**EEFSEC Eukaryotic elongation factor, selenocysteine-tRNA specific in Macaca fascicularis**

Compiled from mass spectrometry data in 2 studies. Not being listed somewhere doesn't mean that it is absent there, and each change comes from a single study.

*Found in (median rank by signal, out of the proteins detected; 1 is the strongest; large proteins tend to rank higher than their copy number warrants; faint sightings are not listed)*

- liver: no. 1500 of 4300 (1 study)
- spinal cord: no. 2300 of 5200 (1 study)
- cerebral cortex: no. 3000 of 5300 (1 study)